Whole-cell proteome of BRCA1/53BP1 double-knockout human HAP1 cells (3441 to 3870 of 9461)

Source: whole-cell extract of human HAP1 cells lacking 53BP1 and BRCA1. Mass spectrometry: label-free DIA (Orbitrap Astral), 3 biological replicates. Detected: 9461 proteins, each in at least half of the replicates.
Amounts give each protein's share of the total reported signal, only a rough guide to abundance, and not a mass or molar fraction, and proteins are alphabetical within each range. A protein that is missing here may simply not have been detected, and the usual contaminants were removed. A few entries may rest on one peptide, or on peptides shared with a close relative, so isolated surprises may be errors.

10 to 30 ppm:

| Symbol | Protein id | Protein |
| --- | --- | --- |
| ABCC1 | P33527 | Multidrug resistance-associated protein 1 |
| ABCD1 | P33897 | ATP-binding cassette sub-family D member 1 |
| ABHD11 | Q8NFV4 | sn-1-specific diacylglycerol lipase ABHD11 |
| ACADS | P16219 | Short-chain specific acyl-CoA dehydrogenase, mitochondrial |
| ACSS1 | Q9NUB1 | Acetyl-coenzyme A synthetase 2-like, mitochondrial |
| ACTR1B | P42025 | Beta-centractin |
| ACY1 | Q03154 | Aminoacylase-1 |
| ADGRL1 | O94910 | Adhesion G protein-coupled receptor L1 |
| AIDA | Q96BJ3 | Axin interactor, dorsalization-associated protein |
| AKAP9 | Q99996 | A-kinase anchor protein 9 |
| ANAPC4 | Q9UJX5 | Anaphase-promoting complex subunit 4 |
| APAF1 | O14727 | Apoptotic protease-activating factor 1 |
| ARG2 | P78540 | Arginase-2, mitochondrial |
| ARHGEF2 | Q92974 | Rho guanine nucleotide exchange factor 2 |
| ARHGEF7/ARHGEF6 | Q14155 | Rho guanine nucleotide exchange factor 7 |
| ARMC6 | Q6NXE6 | Armadillo repeat-containing protein 6 |
| ARRB2 | P32121 | Beta-arrestin-2 |
| ASAP2 | O43150 | Arf-GAP with SH3 domain, ANK repeat and PH domain-containing protein 2 |
| ASMTL | O95671 | Probable bifunctional dTTP/UTP pyrophosphatase/methyltransferase protein |
| ATL1/ATL2 | Q8WXF7 | Atlastin-1 |
| ATR | Q13535 | Serine/threonine-protein kinase ATR |
| AUP1 | Q9Y679 | Lipid droplet-regulating VLDL assembly factor AUP1 |
| BAG5 | Q9UL15 | BAG family molecular chaperone regulator 5 |
| BCAT2 | O15382 | Branched-chain-amino-acid aminotransferase, mitochondrial |
| BCOR | Q6W2J9 | BCL-6 corepressor |
| BCORL1 | Q5H9F3 | BCL-6 corepressor-like protein 1 |
| BICD2 | Q8TD16 | Protein bicaudal D homolog 2 |
| BID | P55957 | BH3-interacting domain death agonist |
| BIN1 | O00499 | Myc box-dependent-interacting protein 1 |
| BOD1L1 | Q8NFC6 | Biorientation of chromosomes in cell division protein 1-like 1 |
| C15orf40 | Q8WUR7 | UPF0235 protein C15orf40 |
| C1D | Q13901 | Nuclear nucleic acid-binding protein C1D |
| C2CD5 | Q86YS7 | C2 domain-containing protein 5 |
| CASP8 | Q14790 | Caspase-8 |
| CBR4 | Q8N4T8 | 3-oxoacyl-[acyl-carrier-protein] reductase |
| CCDC137 | Q6PK04 | Coiled-coil domain-containing protein 137 |
| CCDC22 | O60826 | Coiled-coil domain-containing protein 22 |
| CCDC25 | Q86WR0 | Coiled-coil domain-containing protein 25 |
| CCDC51 | Q96ER9 | Mitochondrial potassium channel |
| CCNA2 | P20248 | Cyclin-A2 |
| CCNY | Q8ND76 | Cyclin-Y |
| CCT6B | Q92526 | T-complex protein 1 subunit zeta-2 |
| CCZ1B/CCZ1 | P86790 | Vacuolar fusion protein CCZ1 homolog B |
| CD151 | P48509 | CD151 antigen |
| CD44 | P16070 | CD44 antigen |
| CDC20 | Q12834 | Cell division cycle protein 20 homolog |
| CDC42EP1 | Q00587 | Cdc42 effector protein 1 |
| CDC42EP4 | Q9H3Q1 | Cdc42 effector protein 4 |
| CDC45 | O75419 | Cell division control protein 45 homolog |
| CDH10 | Q9Y6N8 | Cadherin-10 |
| CDK5RAP1 | Q96SZ6 | Mitochondrial tRNA methylthiotransferase CDK5RAP1 |
| CELF2 | O95319 | CUGBP Elav-like family member 2 |
| CENPB | P07199 | Major centromere autoantigen B |
| CEP192 | Q8TEP8 | Centrosomal protein of 192 kDa |
| CEP250 | Q9BV73 | Centrosome-associated protein CEP250 |
| CEP41 | Q9BYV8 | Centrosomal protein of 41 kDa |
| CEP43 | O95684 | Centrosomal protein 43 |
| CETN3 | O15182 | Centrin-3 |
| CHAC2 | Q8WUX2 | Glutathione-specific gamma-glutamylcyclotransferase 2 |
| CHD9 | Q3L8U1 | Chromodomain-helicase-DNA-binding protein 9 |
| CHM/CHML | P24386 | Rab proteins geranylgeranyltransferase component A 1 |
| CHML | P26374 | Rab proteins geranylgeranyltransferase component A 2 |
| CIT | O14578 | Citron Rho-interacting kinase |
| CLASP2 | O75122 | CLIP-associating protein 2 |
| CLIP2 | Q9UDT6 | CAP-Gly domain-containing linker protein 2 |
| CLN5 | O75503 | Bis(monoacylglycero)phosphate synthase CLN5 |
| CLN6 | Q9NWW5 | Ceroid-lipofuscinosis neuronal protein 6 |
| CLTB | P09497 | Clathrin light chain B |
| CMTR1 | Q8N1G2 | Cap-specific mRNA (nucleoside-2'-O-)-methyltransferase 1 |
| COG2 | Q14746 | Conserved oligomeric Golgi complex subunit 2 |
| COL2A1 | P02458 | Collagen alpha-1(II) chain |
| COMT | P21964 | Catechol O-methyltransferase |
| COQ5 | Q5HYK3 | 2-methoxy-6-polyprenyl-1,4-benzoquinol methylase, mitochondrial |
| COQ9 | O75208 | Ubiquinone biosynthesis protein COQ9, mitochondrial |
| CORO1A | P31146 | Coronin-1A |
| CPSF4 | O95639 | Cleavage and polyadenylation specificity factor subunit 4 |
| CREBBP/EP300 | Q92793 | CREB-binding protein |
| CRIPT | Q9P021 | Cysteine-rich PDZ-binding protein |
| CTIF | O43310 | CBP80/20-dependent translation initiation factor |
| CTTNBP2NL | Q9P2B4 | CTTNBP2 N-terminal-like protein |
| CUTA | O60888 | Protein CutA |
| CUX1/CUX2 | P39880 | Homeobox protein cut-like 1 |
| DAGLB | Q8NCG7 | Diacylglycerol lipase-beta |
| DAXX | Q9UER7 | Death domain-associated protein 6 |
| DDAH2 | O95865 | Putative hydrolase DDAH2 |
| DDX10 | Q13206 | Probable ATP-dependent RNA helicase DDX10 |
| DHODH | Q02127 | Dihydroorotate dehydrogenase (quinone), mitochondrial |
| DICER1 | Q9UPY3 | Endoribonuclease Dicer |
| DIP2B | Q9P265 | Disco-interacting protein 2 homolog B |
| DLG5 | Q8TDM6 | Disks large homolog 5 |
| DNAJC3 | Q13217 | DnaJ homolog subfamily C member 3 |
| DOCK1 | Q14185 | Dedicator of cytokinesis protein 1 |
| DPCD | Q9BVM2 | Protein DPCD |
| DPPA4 | Q7L190 | Developmental pluripotency-associated protein 4 |
| DVL2/DVL3/DVL1/… | O14641 | Segment polarity protein dishevelled homolog DVL-2 |
| ELAVL2 | Q12926 | ELAV-like protein 2 |
| ELOA | Q14241 | Elongin-A |
| ELOVL7 | A1L3X0 | Very long chain fatty acid elongase 7 |
| ELP2 | Q6IA86 | Elongator complex protein 2 |
| EMC3 | Q9P0I2 | ER membrane protein complex subunit 3 |
| EMC4 | Q5J8M3 | ER membrane protein complex subunit 4 |
| ERC1 | Q8IUD2 | ELKS/Rab6-interacting/CAST family member 1 |
| ERGIC1 | Q969X5 | Endoplasmic reticulum-Golgi intermediate compartment protein 1 |
| ERGIC2 | Q96RQ1 | Endoplasmic reticulum-Golgi intermediate compartment protein 2 |
| ESF1 | Q9H501 | ESF1 homolog |
| EXOC3 | O60645 | Exocyst complex component 3 |
| FAHD2A | Q96GK7 | Oxaloacetate tautomerase FAHD2A, mitochondrial |
| FAM32A | Q9Y421 | Protein FAM32A |
| FAM91A1 | Q658Y4 | Protein FAM91A1 |
| FARS2 | O95363 | Phenylalanine--tRNA ligase, mitochondrial |
| FCHO2 | Q0JRZ9 | F-BAR domain only protein 2 |
| FMC1 | Q96HJ9 | Protein FMC1 homolog |
| FNBP1 | Q96RU3 | Formin-binding protein 1 |
| FNBP4 | Q8N3X1 | Formin-binding protein 4 |
| FTL | P02792 | Ferritin light chain |
| GAA | P10253 | Lysosomal alpha-glucosidase |
| GALE | Q14376 | UDP-glucose 4-epimerase |
| GATD1 | Q8NB37 | Glutamine amidotransferase-like class 1 domain-containing protein 1 |
| GBA1 | P04062 | Lysosomal acid glucosylceramidase |
| GCLM | P48507 | Glutamate--cysteine ligase regulatory subunit |
| GFM2 | Q969S9 | Ribosome-releasing factor 2, mitochondrial |
| GINS2 | Q9Y248 | DNA replication complex GINS protein PSF2 |
| GLCE | O94923 | D-glucuronyl C5-epimerase |
| GMPPA | Q96IJ6 | Mannose-1-phosphate guanylyltransferase regulatory subunit alpha |
| GOLGA2 | Q08379 | Golgin subfamily A member 2 |
| GPALPP1 | Q8IXQ4 | GPALPP motifs-containing protein 1 |
| GPCPD1 | Q9NPB8 | Glycerophosphocholine phosphodiesterase GPCPD1 |
| GTF3C2 | Q8WUA4 | General transcription factor 3C polypeptide 2 |
| GTSE1 | Q9NYZ3 | G2 and S phase-expressed protein 1 |
| GXYLT1 | Q4G148 | Glucoside xylosyltransferase 1 |
| HABP4 | Q5JVS0 | Intracellular hyaluronan-binding protein 4 |
| HAUS2 | Q9NVX0 | HAUS augmin-like complex subunit 2 |
| HAUS4 | Q9H6D7 | HAUS augmin-like complex subunit 4 |
| HERC1 | Q15751 | Probable E3 ubiquitin-protein ligase HERC1 |
| HERC4 | Q5GLZ8 | Probable E3 ubiquitin-protein ligase HERC4 |
| HINT3 | Q9NQE9 | Adenosine 5'-monophosphoramidase HINT3 |
| HLTF | Q14527 | Helicase-like transcription factor |
| HMGN3 | Q15651 | High mobility group nucleosome-binding domain-containing protein 3 |
| HPS5 | Q9UPZ3 | BLOC-2 complex member HPS5 |
| HPS6 | Q86YV9 | BLOC-2 complex member HPS6 |
| HS1BP3 | Q53T59 | HCLS1-binding protein 3 |
| HS2ST1 | Q7LGA3 | Heparan sulfate 2-O-sulfotransferase 1 |
| HSCB | Q8IWL3 | Iron-sulfur cluster co-chaperone protein HscB |
| HSF1 | Q00613 | Heat shock factor protein 1 |
| HSPA13 | P48723 | Heat shock 70 kDa protein 13 |
| HSPG2 | P98160 | Basement membrane-specific heparan sulfate proteoglycan core protein |
| IBA57 | Q5T440 | Iron-sulfur cluster assembly factor IBA57, mitochondrial |
| IFT122 | Q9HBG6 | Intraflagellar transport protein 122 homolog |
| ILVBL | A1L0T0 | 2-hydroxyacyl-CoA lyase 2 |
| INTS2 | Q9H0H0 | Integrator complex subunit 2 |
| INTS4 | Q96HW7 | Integrator complex subunit 4 |
| INTS5 | Q6P9B9 | Integrator complex subunit 5 |
| INTS7 | Q9NVH2 | Integrator complex subunit 7 |
| IRF2BPL | Q9H1B7 | Probable E3 ubiquitin-protein ligase IRF2BPL |
| ISG15 | P05161 | Ubiquitin-like protein ISG15 |
| ISY1 | Q9ULR0 | Pre-mRNA-splicing factor ISY1 homolog |
| ITGA2 | P17301 | Integrin alpha-2 |
| ITGAV | P06756 | Integrin alpha-V |
| ITPR3 | Q14573 | Inositol 1,4,5-trisphosphate-gated calcium channel ITPR3 |
| JAM3 | Q9BX67 | Junctional adhesion molecule C |
| JMY | Q8N9B5 | Junction-mediating and -regulatory protein |
| KANSL1 | Q7Z3B3 | KAT8 regulatory NSL complex subunit 1 |
| KATNAL1 | Q9BW62 | Katanin p60 ATPase-containing subunit A-like 1 |
| KCTD3/SHKBP1 | Q9Y597 | BTB/POZ domain-containing protein KCTD3 |
| KDM3B/KDM3A | Q7LBC6 | Lysine-specific demethylase 3B |
| KDM5C/KDM5D | P41229 | Lysine-specific demethylase 5C |
| KIF13B | Q9NQT8 | Kinesin-like protein KIF13B |
| KIFC1 | Q9BW19 | Kinesin-like protein KIFC1 |
| KPNA4 | O00629 | Importin subunit alpha-3 |
| LAMTOR4 | Q0VGL1 | Ragulator complex protein LAMTOR4 |
| LANCL2 | Q9NS86 | LanC-like protein 2 |
| LCMT1 | Q9UIC8 | Leucine carboxyl methyltransferase 1 |
| LDOC1 | O95751 | Protein LDOC1 |
| LEMD3 | Q9Y2U8 | Inner nuclear membrane protein Man1 |
| LEO1 | Q8WVC0 | RNA polymerase-associated protein LEO1 |
| LIN28B | Q6ZN17 | Protein lin-28 homolog B |
| LSM14B | Q9BX40 | Protein LSM14 homolog B |
| LTN1 | O94822 | E3 ubiquitin-protein ligase listerin |
| LTV1 | Q96GA3 | Protein LTV1 homolog |
| LXN | Q9BS40 | Latexin |
| LYPLAL1 | Q5VWZ2 | Lysophospholipase-like protein 1 |
| MACO1 | Q8N5G2 | Macoilin |
| MANBAL | Q9NQG1 | Protein MANBAL |
| MAP4K4 | O95819 | Mitogen-activated protein kinase kinase kinase kinase 4 |
| MAP7 | Q14244 | Ensconsin |
| MAPK3 | P27361 | Mitogen-activated protein kinase 3 |
| MAPKAPK3 | Q16644 | MAP kinase-activated protein kinase 3 |
| MARS2 | Q96GW9 | Methionine--tRNA ligase, mitochondrial |
| MASTL | Q96GX5 | Serine/threonine-protein kinase greatwall |
| MBD2 | Q9UBB5 | Methyl-CpG-binding domain protein 2 |
| MED15 | Q96RN5 | Mediator of RNA polymerase II transcription subunit 15 |
| MED20 | Q9H944 | Mediator of RNA polymerase II transcription subunit 20 |
| MED26 | O95402 | Mediator of RNA polymerase II transcription subunit 26 |
| MED7 | O43513 | Mediator of RNA polymerase II transcription subunit 7 |
| MEX3A/MEX3D/MEX3C/… | A1L020 | RNA-binding protein MEX3A |
| MFN2 | O95140 | Mitofusin-2 |
| MGMT | P16455 | Methylated-DNA--protein-cysteine methyltransferase |
| MIA3 | Q5JRA6 | Transport and Golgi organization protein 1 homolog |
| MIB1 | Q86YT6 | E3 ubiquitin-protein ligase MIB1 |
| MID1IP1 | Q9NPA3 | Mid1-interacting protein 1 |
| MKRN2 | Q9H000 | E3 ubiquitin-protein ligase makorin-2 |
| MMAB | Q96EY8 | Corrinoid adenosyltransferase MMAB |
| MNT | Q99583 | Max-binding protein MNT |
| MPHOSPH8 | Q99549 | M-phase phosphoprotein 8 |
| MRFAP1L2 | B2RBV5 | MORF4 family associated protein 1 like 2 |
| MRM1 | Q6IN84 | rRNA methyltransferase 1, mitochondrial |
| MRPL33 | O75394 | Large ribosomal subunit protein bL33m |
| MRPL34 | Q9BQ48 | Large ribosomal subunit protein bL34m |
| MRPS10 | P82664 | Small ribosomal subunit protein uS10m |
| MSH3 | P20585 | DNA mismatch repair protein Msh3 |
| MSTO1 | Q9BUK6 | Protein misato homolog 1 |
| MTOR | P42345 | Serine/threonine-protein kinase mTOR |
| MTX1 | Q13505 | Metaxin-1 |
| MYCBP | Q99417 | c-Myc-binding protein |
| MYO1B | O43795 | Unconventional myosin-Ib |
| NACC1 | Q96RE7 | Nucleus accumbens-associated protein 1 |
| NAV3 | Q8IVL0 | Neuron navigator 3 |
| NDC80 | O14777 | Kinetochore protein NDC80 homolog |
| NDUFA7 | O95182 | NADH dehydrogenase [ubiquinone] 1 alpha subcomplex subunit 7 |
| NECTIN2 | Q92692 | Nectin-2 |
| NF1 | P21359 | Neurofibromin |
| NGLY1 | Q96IV0 | Peptide-N(4)-(N-acetyl-beta-glucosaminyl)asparagine amidase |
| NHS | Q6T4R5 | Actin remodeling regulator NHS |
| NIPSNAP3A | Q9UFN0 | Protein NipSnap homolog 3A |
| NOMO2/NOMO3 | Q5JPE7 | BOS complex subunit NOMO2 |
| NOP53 | Q9NZM5 | Ribosome biogenesis protein NOP53 |
| NPEPL1 | Q8NDH3 | Probable aminopeptidase NPEPL1 |
| NSUN5 | Q96P11 | 28S rRNA (cytosine-C(5))-methyltransferase |
| NSUN6 | Q8TEA1 | tRNA (cytosine(72)-C(5))-methyltransferase NSUN6 |
| NT5C2 | P49902 | Cytosolic purine 5'-nucleotidase |
| NUBP2 | Q9Y5Y2 | Cytosolic Fe-S cluster assembly factor NUBP2 |
| NUDT16L1 | Q9BRJ7 | Tudor-interacting repair regulator protein |
| NUDT2 | P50583 | Bis(5'-nucleosyl)-tetraphosphatase [asymmetrical] |
| OARD1 | Q9Y530 | ADP-ribose glycohydrolase OARD1 |
| OR4K3 | Q96R72 | Olfactory receptor 4K3 |
| ORMDL2/ORMDL3/ORMDL1 | Q53FV1 | ORM1-like protein 2 |
| ORMDL3/ORMDL1 | Q8N138 | ORM1-like protein 3 |
| OSBPL6 | Q9BZF3 | Oxysterol-binding protein-related protein 6 |
| OTULIN | Q96BN8 | Ubiquitin thioesterase otulin |
| P3H1 | Q32P28 | Prolyl 3-hydroxylase 1 |
| PAIP2B | Q9ULR5 | Polyadenylate-binding protein-interacting protein 2B |
| PAK4 | O96013 | Serine/threonine-protein kinase PAK 4 |
| PALD1 | Q9ULE6 | Paladin |
| PALS1 | Q8N3R9 | Protein PALS1 |
| PALS2 | Q9NZW5 | Protein PALS2 |
| PANK4 | Q9NVE7 | 4'-phosphopantetheine phosphatase |
| PC | P11498 | Pyruvate carboxylase, mitochondrial |
| PCCA | P05165 | Propionyl-CoA carboxylase alpha chain, mitochondrial |
| PCCB | P05166 | Propionyl-CoA carboxylase beta chain, mitochondrial |
| PCYOX1L | Q8NBM8 | Prenylcysteine oxidase 1-like |
| PCYT2 | Q99447 | Ethanolamine-phosphate cytidylyltransferase |
| PDCL | Q13371 | Phosducin-like protein |
| PDE6D | O43924 | Retinal rod rhodopsin-sensitive cGMP 3',5'-cyclic phosphodiesterase subunit delta |
| PDLIM2 | Q96JY6 | PDZ and LIM domain protein 2 |
| PDLIM7 | Q9NR12 | PDZ and LIM domain protein 7 |
| PEAK1 | Q9H792 | Inactive tyrosine-protein kinase PEAK1 |
| PEF1 | Q9UBV8 | Peflin |
| PHF14 | O94880 | PHD finger protein 14 |
| PHF8 | Q9UPP1 | Histone lysine demethylase PHF8 |
| PHIP | Q8WWQ0 | PH-interacting protein |
| PI4K2A | Q9BTU6 | Phosphatidylinositol 4-kinase type 2-alpha |
| PIGK | Q92643 | GPI-anchor transamidase |
| PIGT | Q969N2 | GPI-anchor transamidase component PIGT |
| PINX1 | Q96BK5 | PIN2/TERF1-interacting telomerase inhibitor 1 |
| PIP4K2C | Q8TBX8 | Phosphatidylinositol 5-phosphate 4-kinase type-2 gamma |
| PKMYT1 | Q99640 | Membrane-associated tyrosine- and threonine-specific cdc2-inhibitory kinase |
| PKN1 | Q16512 | Serine/threonine-protein kinase N1 |
| PLD3 | Q8IV08 | 5'-3' exonuclease PLD3 |
| PLOD2 | O00469 | Procollagen-lysine,2-oxoglutarate 5-dioxygenase 2 |
| PM20D2 | Q8IYS1 | Xaa-Arg dipeptidase |
| PMF1 | Q6P1K2 | Polyamine-modulated factor 1 |
| POGLUT1 | Q8NBL1 | Protein O-glucosyltransferase 1 |
| POGLUT2 | Q6UW63 | Protein O-glucosyltransferase 2 |
| POLR1F | Q3B726 | DNA-directed RNA polymerase I subunit RPA43 |
| POP7 | O75817 | Ribonuclease P protein subunit p20 |
| POU2F1/POU2F3 | P14859 | POU domain, class 2, transcription factor 1 |
| PPFIA1 | Q13136 | Liprin-alpha-1 |
| PPFIA2 | O75334 | Liprin-alpha-2 |
| PPM1B | O75688 | Protein phosphatase 1B |
| PPM1E | Q8WY54 | Protein phosphatase 1E |
| PPP1R9A/PAWR | Q9ULJ8 | Neurabin-1 |
| PRKCD | Q05655 | Protein kinase C delta type |
| PRORP | O15091 | Mitochondrial ribonuclease P catalytic subunit |
| PRPF39 | Q86UA1 | Pre-mRNA-processing factor 39 |
| PRUNE1 | Q86TP1 | Exopolyphosphatase PRUNE1 |
| PSMB8 | P28062 | Proteasome subunit beta type-8 |
| PSME4 | Q14997 | Proteasome activator complex subunit 4 |
| PTPN2 | P17706 | Tyrosine-protein phosphatase non-receptor type 2 |
| PTPN23 | Q9H3S7 | Tyrosine-protein phosphatase non-receptor type 23 |
| PUDP | Q08623 | Pseudouridine-5'-phosphatase |
| RAB22A/RAB31 | Q9UL26 | Ras-related protein Rab-22A |
| RAB24 | Q969Q5 | Ras-related protein Rab-24 |
| RAB8B | Q92930 | Ras-related protein Rab-8B |
| RABGAP1 | Q9Y3P9 | Rab GTPase-activating protein 1 |
| RABL3 | Q5HYI8 | Rab-like protein 3 |
| RAC2/RAC1 | P15153 | Ras-related C3 botulinum toxin substrate 2 |
| RANBP9 | Q96S59 | Ran-binding protein 9 |
| RBBP6 | Q7Z6E9 | E3 ubiquitin-protein ligase RBBP6 |
| RBFOX2/RBFOX1 | O43251 | RNA binding protein fox-1 homolog 2 |
| RBM19 | Q9Y4C8 | Probable RNA-binding protein 19 |
| RBM27 | Q9P2N5 | RNA-binding protein 27 |
| RBM38/RBM24 | Q9H0Z9 | RNA-binding protein 38 |
| RBM42 | Q9BTD8 | RNA-binding protein 42 |
| RBM6 | P78332 | RNA-binding protein 6 |
| RBMS1/RBMS3 | P29558 | RNA-binding motif, single-stranded-interacting protein 1 |
| RCN3 | Q96D15 | Reticulocalbin-3 |
| RCOR3 | Q9P2K3 | REST corepressor 3 |
| REEP4 | Q9H6H4 | Receptor expression-enhancing protein 4 |
| RENBP | P51606 | N-acylglucosamine 2-epimerase |
| RETREG3 | Q86VR2 | Reticulophagy regulator 3 |
| RIC8A | Q9NPQ8 | Chaperone Ric-8A |
| RIGI | O95786 | Antiviral innate immune response receptor RIG-I |
| RIOK1 | Q9BRS2 | Serine/threonine-protein kinase RIO1 |
| RIOK2 | Q9BVS4 | Serine/threonine-protein kinase RIO2 |
| RMND5A | Q9H871 | E3 ubiquitin-protein transferase RMND5A |
| RNASEH2C | Q8TDP1 | Ribonuclease H2 subunit C |
| ROCK2 | O75116 | Rho-associated protein kinase 2 |
| RPL26L1 | Q9UNX3 | Ribosomal protein uL24-like |
| RPP38 | P78345 | Ribonuclease P protein subunit p38 |
| RRP7A | Q9Y3A4 | Ribosomal RNA-processing protein 7 homolog A |
| RSBN1 | Q5VWQ0 | Lysine-specific demethylase 9 |
| RSRC2 | Q7L4I2 | Arginine/serine-rich coiled-coil protein 2 |
| RTF2 | Q9BY42 | Replication termination factor 2 |
| RUFY1 | Q96T51 | RUN and FYVE domain-containing protein 1 |
| SARS2 | Q9NP81 | Serine--tRNA ligase, mitochondrial |
| SBNO1 | A3KN83 | Protein strawberry notch homolog 1 |
| SCAF11 | Q99590 | Protein SCAF11 |
| SCCPDH | Q8NBX0 | Saccharopine dehydrogenase-like oxidoreductase |
| SCFD2 | Q8WU76 | Sec1 family domain-containing protein 2 |
| SCYL1 | Q96KG9 | N-terminal kinase-like protein |
| SELENOT | P62341 | Thioredoxin reductase-like selenoprotein T |
| SLBP | Q14493 | Histone RNA hairpin-binding protein |
| SLC26A6 | Q9BXS9 | Solute carrier family 26 member 6 |
| SLC27A4 | Q6P1M0 | Long-chain fatty acid transport protein 4 |
| SLC37A4 | O43826 | Glucose-6-phosphate exchanger SLC37A4 |
| SLC7A3 | Q8WY07 | Cationic amino acid transporter 3 |
| SMC6 | Q96SB8 | Structural maintenance of chromosomes protein 6 |
| SNTB1/SNTB2/SNTA1 | Q13884 | Beta-1-syntrophin |
| SNX27 | Q96L92 | Sorting nexin-27 |
| SNX33 | Q8WV41 | Sorting nexin-33 |
| SORBS3 | O60504 | Vinexin |
| SPDL1 | Q96EA4 | Protein Spindly |
| SPEN | Q96T58 | Msx2-interacting protein |
| SPG11 | Q96JI7 | Spatacsin |
| SPG21 | Q9NZD8 | Maspardin |
| SPOUT1 | Q5T280 | 28S rRNA (uridine-N(3))-methyltransferase |
| SRCAP | Q6ZRS2 | Helicase SRCAP |
| SRP19 | P09132 | Signal recognition particle 19 kDa protein |
| SRPK2 | P78362 | SRSF protein kinase 2 |
| SSBP3/SSBP2/SSBP4 | Q9BWW4 | Single-stranded DNA-binding protein 3 |
| STEEP1 | Q9H5V9 | STING ER exit protein |
| STRN4 | Q9NRL3 | Striatin-4 |
| STX18 | Q9P2W9 | Syntaxin-18 |
| STXBP2 | Q15833 | Syntaxin-binding protein 2 |
| STXBP5 | Q5T5C0 | Syntaxin-binding protein 5 |
| SUMF2 | Q8NBJ7 | Inactive C-alpha-formylglycine-generating enzyme 2 |
| SUN2 | Q9UH99 | SUN domain-containing protein 2 |
| SURF1 | Q15526 | Surfeit locus protein 1 |
| SURF2 | Q15527 | Surfeit locus protein 2 |
| TAB1 | Q15750 | TGF-beta-activated kinase 1 and MAP3K7-binding protein 1 |
| TAF4 | O00268 | Transcription initiation factor TFIID subunit 4 |
| TBC1D23 | Q9NUY8 | TBC1 domain family member 23 |
| TBC1D4 | O60343 | TBC1 domain family member 4 |
| TBC1D5 | Q92609 | TBC1 domain family member 5 |
| TCEAL4/TCEAL2 | Q96EI5 | Transcription elongation factor A protein-like 4 |
| TCF20 | Q9UGU0 | Transcription factor 20 |
| TCF3 | P15923 | Transcription factor E2-alpha |
| TFB1M | Q8WVM0 | Dimethyladenosine transferase 1, mitochondrial |
| TFB2M | Q9H5Q4 | Dimethyladenosine transferase 2, mitochondrial |
| THG1L | Q9NWX6 | Probable tRNA(His) guanylyltransferase |
| TIMM17B | O60830 | Mitochondrial import inner membrane translocase subunit Tim17-B |
| TMEM209 | Q96SK2 | Transmembrane protein 209 |
| TMEM41B | Q5BJD5 | Transmembrane protein 41B |
| TMEM67 | Q5HYA8 | Meckelin |
| TMX3 | Q96JJ7 | Protein disulfide-isomerase TMX3 |
| TMX4 | Q9H1E5 | Thioredoxin-related transmembrane protein 4 |
| TNIK | Q9UKE5 | TRAF2 and NCK-interacting protein kinase |
| TOX4/TOX3/TOX | O94842 | TOX high mobility group box family member 4 |
| TPP1 | O14773 | Tripeptidyl-peptidase 1 |
| TRABD | Q9H4I3 | TraB domain-containing protein |
| TRAPPC2L | Q9UL33 | Trafficking protein particle complex subunit 2-like protein |
| TRAPPC5 | Q8IUR0 | Trafficking protein particle complex subunit 5 |
| TRIM11 | Q96F44 | E3 ubiquitin-protein ligase TRIM11 |
| TRIM21 | P19474 | E3 ubiquitin-protein ligase TRIM21 |
| TRIP6 | Q15654 | Thyroid receptor-interacting protein 6 |
| TRIQK | Q629K1 | Triple QxxK/R motif-containing protein |
| TRMT13 | Q9NUP7 | tRNA:m(4)X modification enzyme TRM13 homolog |
| TSC22D4 | Q9Y3Q8 | TSC22 domain family protein 4 |
| TTC5 | Q8N0Z6 | Tetratricopeptide repeat protein 5 |
| TTF2 | Q9UNY4 | Transcription termination factor 2 |
| TTK | P33981 | Dual specificity protein kinase TTK |
| TUBGCP5 | Q96RT8 | Gamma-tubulin complex component 5 |
| TUT1 | Q9H6E5 | Speckle targeted PIP5K1A-regulated poly(A) polymerase |
| UAP1L1 | Q3KQV9 | UDP-N-acetylhexosamine pyrophosphorylase-like protein 1 |
| UBE2B | P63146 | Ubiquitin-conjugating enzyme E2 B |
| UBE2Z | Q9H832 | Ubiquitin-conjugating enzyme E2 Z |
| UBR1 | Q8IWV7 | E3 ubiquitin-protein ligase UBR1 |
| UBR7 | Q8N806 | Putative E3 ubiquitin-protein ligase UBR7 |
| UBXN6 | Q9BZV1 | UBX domain-containing protein 6 |
| UQCC2 | Q9BRT2 | Ubiquinol-cytochrome c reductase complex assembly factor 2 |
| USP13 | Q92995 | Ubiquitin carboxyl-terminal hydrolase 13 |
| USP34 | Q70CQ2 | Ubiquitin carboxyl-terminal hydrolase 34 |
| USP8 | P40818 | Ubiquitin carboxyl-terminal hydrolase 8 |
| UTP11 | Q9Y3A2 | Probable U3 small nucleolar RNA-associated protein 11 |
| VPS16 | Q9H269 | Vacuolar protein sorting-associated protein 16 homolog |
| VPS18 | Q9P253 | Vacuolar protein sorting-associated protein 18 homolog |
| VPS26B | Q4G0F5 | Vacuolar protein sorting-associated protein 26B |
| VPS35L | Q7Z3J2 | VPS35 endosomal protein-sorting factor-like |
| VPS51 | Q9UID3 | Vacuolar protein sorting-associated protein 51 homolog |
| VRK2 | Q86Y07 | Serine/threonine-protein kinase VRK2 |
| VTI1B | Q9UEU0 | Vesicle transport through interaction with t-SNAREs homolog 1B |
| WAC | Q9BTA9 | WW domain-containing adapter protein with coiled-coil |
| WASH6P/WASH4P/WASH3P/… | Q9NQA3 | WAS protein family homolog 6 |
| WASHC2A/WASHC2C | Q641Q2 | WASH complex subunit 2A |
| WASHC4 | Q2M389 | WASH complex subunit 4 |
| WASHC5 | Q12768 | WASH complex subunit 5 |
| WBP2 | Q969T9 | WW domain-binding protein 2 |
| WDR45B | Q5MNZ6 | WD repeat domain phosphoinositide-interacting protein 3 |
| WIPF3 | A6NGB9 | WAS/WASL-interacting protein family member 3 |
| WLS | Q5T9L3 | Protein wntless homolog |
| WRAP53 | Q9BUR4 | Telomerase Cajal body protein 1 |
| WRNIP1 | Q96S55 | ATPase WRNIP1 |
| YEATS4 | O95619 | YEATS domain-containing protein 4 |
| YTHDC2 | Q9H6S0 | 3'-5' RNA helicase YTHDC2 |
| YTHDF1 | Q9BYJ9 | YTH domain-containing family protein 1 |
| ZCCHC9 | Q8N567 | Zinc finger CCHC domain-containing protein 9 |
| ZFP91 | Q96JP5 | E3 ubiquitin-protein ligase ZFP91 |
| ZFYVE19 | Q96K21 | Abscission/NoCut checkpoint regulator |
| ZNF280C | Q8ND82 | Zinc finger protein 280C |
| ZNF609 | O15014 | Zinc finger protein 609 |